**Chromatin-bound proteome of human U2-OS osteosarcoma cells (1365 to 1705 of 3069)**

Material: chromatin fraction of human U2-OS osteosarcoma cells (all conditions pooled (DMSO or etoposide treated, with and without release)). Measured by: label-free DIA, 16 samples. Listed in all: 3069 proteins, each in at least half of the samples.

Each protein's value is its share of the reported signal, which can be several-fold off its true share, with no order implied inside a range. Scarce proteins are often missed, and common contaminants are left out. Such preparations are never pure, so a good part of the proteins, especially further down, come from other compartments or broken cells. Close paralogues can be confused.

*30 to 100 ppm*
gene name	annotated in
ABCC3	basolateral cell membrane and basal cell membrane
ABCF1	cytoplasm and nucleus
ACD	nucleus and chromosome
ACTR6	cytoplasm and cytoskeleton
ADNP2	nucleus
AFG2B	cytoplasm and cytoskeleton
AFG3L2	mitochondrion
AGK	mitochondrion
AGPAT5	endoplasmic reticulum and nucleus
AKAP8L	nucleus and pml body
ALG10	endoplasmic reticulum
ARF4	Golgi and membrane
ARF6	cytoplasm and cytosol
ARHGAP11A	nucleus
ARHGEF17	
ARMC10	endoplasmic reticulum and mitochondrion
ARMCX2	mitochondrion
ASF1A	nucleus and chromosome
ATAD2B	nucleus
ATP5F1E/ATP5F1EP2	mitochondrion
ATP6V1A	cytoplasm and cytosol
ATP6V1B1/ATP6V1B2	apical cell membrane and basolateral cell membrane
BAZ2B	nucleus
BCL11B	nucleus
BRMS1	nucleus and cytoplasm
C1orf174	nucleus
CACNA2D1	membrane and cell membrane
CACTIN	nucleus and cytoplasm
CAMK2G	sarcoplasmic reticulum membrane
CAPZA2	
CASK	nucleus and cytoplasm
CBX2	nucleus and chromosome
CCDC127	
CCDC71	
CD55	cell membrane and secreted
CDYL	nucleus and chromosome
CDYL2	nucleus
CENPS	nucleus and chromosome
CENPVL3	
CENPW	nucleus and chromosome
CIZ1	nucleus
CLPB	mitochondrion
CLTA	cytoplasmic vesicle membrane and membrane
CORO2A	
CSNK2A1	nucleus
CTBP1	cytoplasm and nucleus
CTNNA2/CTNNA1	cell membrane and cytoplasm
CTNNB1	cytoplasm and nucleus
CTNND1	cell junction and adherens junction
CTR9	nucleus
CTSA	lysosome
CUL3	nucleus and Golgi
DAP3	mitochondrion
DNTTIP1	nucleus
EMC1	endoplasmic reticulum
EMC2	endoplasmic reticulum
EMSY	nucleus
EP400	nucleus
EPRS1	cytoplasm and cytosol
EVA1A	endoplasmic reticulum and lysosome
EZR	apical cell membrane and cell projection
FAM162A	mitochondrion
FAM32A	nucleus
FBXW11	cytoplasm and nucleus
FLII	nucleus and cytoplasm
GJC1	cell membrane and cell junction
GOSR1	Golgi
GPATCH4	
GTF3C3	nucleus
GTF3C4	nucleus
GTF3C5	nucleus
HACD2	endoplasmic reticulum
HOXC13	nucleus
HSD17B11	endoplasmic reticulum and lipid droplet
HSP90B1	endoplasmic reticulum and sarcoplasmic reticulum lumen
HSPD1	mitochondrion
KARS1	cytoplasm and cytosol
KAT6A	nucleus and nucleolus
KDM5D	nucleus
KIF20B	nucleus and cytoplasm
KIF2A	cytoplasm and cytoskeleton
KIRREL1	cell membrane
KLF5	nucleus
KMT2B	nucleus
KNOP1	nucleus and nucleolus
KPNA3	cytoplasm and nucleus
L3MBTL3	nucleus
LAMA4	secreted and extracellular space
LAMTOR2	late endosome membrane and lysosome
LAT2	cell membrane
LEO1	nucleus
LGALS3BP	secreted and extracellular space
LGALS8	cytoplasmic vesicle and cytoplasm
LIG3	mitochondrion and nucleus
LSR	cell membrane and cell junction
LUZP1	cytoplasm and cytoskeleton
MAFF	nucleus
MAGEC1	cytoplasm
MAP7D1	cytoplasm and cytoskeleton
MBD2	nucleus and chromosome
MBNL1	nucleus and cytoplasm
MCM7	nucleus and chromosome
MFF	mitochondrion and peroxisome
MORF4L1	nucleus
MPG	cytoplasm and mitochondrion
MRPL11	mitochondrion
MRPL19	mitochondrion
MRPL22	mitochondrion
MRPL54	mitochondrion
MRPS2	mitochondrion
MRPS34	mitochondrion
MSL1	nucleus and nucleoplasm
MT-ND5	mitochondrion
MTA1	nucleus and cytoplasm
MTDH	endoplasmic reticulum and nucleus
MTPAP	cytoplasm and mitochondrion
MYO6	Golgi and nucleus
NAP1L1	nucleus and melanosome
NDUFA7	mitochondrion
NDUFAB1	mitochondrion
NDUFB1	mitochondrion
NDUFS6	mitochondrion
NEPRO	nucleus and nucleolus
NEU1	lysosome and cell membrane
NFATC1	cytoplasm and nucleus
NKTR	cell membrane
NME3	mitochondrion and cytoplasm
NOL12	nucleus and nucleolus
NOM1	nucleus and nucleolus
NOVA2	nucleus
NR2F2	nucleus
NRF1	nucleus
NSMCE2	nucleus and chromosome
NSUN5	nucleus and nucleolus
NTHL1	nucleus and mitochondrion
NUP58	nucleus and nuclear pore complex
OCLN	cell membrane and cell junction
OGT	nucleus and cytoplasm
PAF1	nucleus
PARL	mitochondrion and nucleus
PCID2	cytoplasm and nucleus
PCNT	cytoplasm and cytoskeleton
PDHA1	mitochondrion
PHF10	nucleus
PHF20L1	nucleus
PHF6	nucleus and nucleolus
PINX1	nucleus and nucleolus
PIP4P1	late endosome membrane and lysosome
PKP4	cell junction and desmosome
PLOD1	rough endoplasmic reticulum membrane
POLE3	nucleus
POLR2J	nucleus
POP4	nucleus and nucleolus
POP7	nucleus and nucleolus
PRDM10	nucleus
PRDX3	mitochondrion and cytoplasm
PRKAR2A	cytoplasm and cell membrane
PRR11	cytoplasm and nucleus
PUF60	nucleus
RAD18	nucleus and cytoplasm
RARS1	cytoplasm and cytosol
RBM6	nucleus
RBMX2	nucleus
RCOR3	nucleus
RFC1	nucleus
RFTN1	cell membrane and cytoplasm
RING1	nucleus
RNMT	nucleus
RPL36AL	cytoplasm
RPRD2	
RREB1	nucleus
RUNX3	nucleus and cytoplasm
SAP30	nucleus
SENP1	nucleus and cytoplasm
SERPINH1	endoplasmic reticulum
SH3BP4	membrane and clathrin-coated pit
SLC12A2	basolateral cell membrane
SLU7	nucleus and cytoplasm
SRPK1	cytoplasm and nucleus
SRPK2	cytoplasm and nucleus
SRSF8	nucleus
SSB	nucleus
STAG2	nucleus and chromosome
STEEP1	cytoplasm and endoplasmic reticulum
SUMO2	nucleus and pml body
SYNE1	nucleus and cytoplasm
TBL2	
TBP	nucleus
TFB1M	mitochondrion
TFE3	cytoplasm and cytosol
TFIP11	cytoplasm and nucleus
TIGD2	nucleus
TIMM17B	mitochondrion
TJP2	cell junction and adherens junction
TMEM237	membrane and cell projection
TNKS1BP1	nucleus and cytoplasm
TOE1	nucleus and nucleolus
TPM3/TPM2/TPM1/…	cytoplasm and cytoskeleton
TRRAP	nucleus
TTF2	cytoplasm and nucleus
TUBA8	cytoplasm and cytoskeleton
UBN1	nucleus and nucleoplasm
ULBP2	cell membrane and endoplasmic reticulum
USF2	nucleus
USP7	nucleus and cytoplasm
VIRMA	nucleus and nucleoplasm
WDR1	cytoplasm and cytoskeleton
WTAP	nucleus and nucleoplasm
YEATS2	nucleus
YEATS4	nucleus
YWHAZ	cytoplasm and melanosome
YY2/YY1	nucleus
ZNF292	nucleus
ZNF362	nucleus
ZNF592	nucleus
ZNF644	nucleus
ZNF800	nucleus

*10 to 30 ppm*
gene name	annotated in
AIFM1	mitochondrion and cytoplasm
ALDH18A1	mitochondrion
AP2B1	cell membrane and membrane
APOO	mitochondrion and secreted
ARHGEF40	cytoplasm
ARID1B	nucleus
ARID4A	nucleus
ARID5B	nucleus
ATP6V1B2	apical cell membrane and melanosome
ATP6V1G1	apical cell membrane
BANP	nucleus and cytoplasm
BCAP31	endoplasmic reticulum
BMP8B/BMP8A	secreted
BRD4	nucleus and chromosome
CAAP1	
CADM1	cell membrane and synapse
CANX	endoplasmic reticulum and mitochondrion
CENPK	nucleus and chromosome
CHD7	nucleus and nucleolus
CHD9/CHD7	cytoplasm and nucleus
CLK3	nucleus and cytoplasm
COL1A1	secreted and extracellular space
COL4A2	secreted and extracellular space
DDX20	cytoplasm and nucleus
DLST	mitochondrion and nucleus
DNAJB1	cytoplasm and nucleus
DNAJB6	cytoplasm and perinuclear region
DNAJC10	endoplasmic reticulum
DOCK7	cell projection and axon
EMP3	membrane
EPB41L3	cytoplasm and cytoskeleton
GATAD2A	nucleus and chromosome
GATAD2B	nucleus and chromosome
GEMIN4	cytoplasm and nucleus
GLG1	Golgi and cytoplasm
GNA11	cell membrane and cytoplasm
GNG5	cell membrane
GPC1	cell membrane and endosome
GTF2I	cytoplasm and nucleus
GTPBP10	nucleus and nucleolus
HS2ST1	Golgi
HSPB8	cytoplasm and nucleus
ILDR2	endoplasmic reticulum and cell junction
ING4	nucleus
INTS11	nucleus and cytoplasm
INTS5	nucleus and cytoplasm
JPH4	cell membrane and endoplasmic reticulum
JRKL	nucleus
KAT5	nucleus and chromosome
KDM2B	nucleus and nucleolus
KDM5B	nucleus
KIAA1210	cytoplasmic vesicle and secretory vesicle
KIF14	nucleus and cytoplasm
KPNA4	cytoplasm and nucleus
LUC7L3	nucleus
MACF1	cytoplasm and cytoskeleton
MAFG	nucleus
MRPL24	mitochondrion
MRPL3	mitochondrion
MRPS17	mitochondrion
MRPS23	mitochondrion
MRPS24	mitochondrion
MT-ND1	mitochondrion
MTNAP1	mitochondrion
NEMP1	nucleus
NSD1	nucleus and chromosome
ODF2	cytoplasm and cytoskeleton
ORC3	nucleus and chromosome
OSBPL5	endoplasmic reticulum
OSBPL8	endoplasmic reticulum and nucleus
PARD3	cytoplasm and endomembrane system
PAXBP1	nucleus
PCM1	cytoplasm and cytoskeleton
PDHB	mitochondrion
PDIA3	endoplasmic reticulum and melanosome
PDLIM4	cytoplasm and cytoskeleton
PEX14	peroxisome
PHF1	nucleus and cytoplasm
PIGG	endoplasmic reticulum
PIP5K1A	cell membrane and cytoplasm
PISD	mitochondrion and cytoplasm
PNPLA6	endoplasmic reticulum
PNRC1	nucleus
POT1	nucleus and chromosome
PTPN1	endoplasmic reticulum
PWWP2A	nucleus
RAB5A/RAB5C/RAB5B	cell membrane and early endosome membrane
RBPJ	nucleus and cytoplasm
RPS27A	cytoplasm and nucleus
SCAF4	nucleus
SCFD1	cytoplasm and endoplasmic reticulum
SGO2	nucleus and chromosome
SIN3B	nucleus
SKIC8	nucleus and cytoplasm
SLC25A12	mitochondrion
SLC35B2	Golgi
SLC3A2	apical cell membrane and cell membrane
SLC43A3	basolateral cell membrane
SMARCA2	nucleus
SMARCD1	nucleus
SMN1	nucleus and gem
SP1	nucleus and cytoplasm
SPANXB1	cytoplasm and nucleus
SPIN1	nucleus and nucleolus
SPIN3/SPIN1	
TAPBP	endoplasmic reticulum
TEF	nucleus
TEFM	mitochondrion
TENT4B	nucleus and nucleolus
TGM2	cytoplasm and cytosol
TIA1	nucleus and cytoplasm
TM9SF4	membrane and Golgi
TMEM38B	endoplasmic reticulum
TPRN	cell projection and stereocilium
TTC14	
USF1/USF2	nucleus
UTRN	postsynaptic cell membrane and cytoplasm
VRK3	nucleus and cytoplasm
ZBTB2	nucleus
ZC3H13	nucleus and nucleoplasm
ZCRB1	nucleus and nucleoplasm
ZMAT2	nucleus
ZNF106	nucleus and nucleolus
ZNF865	nucleus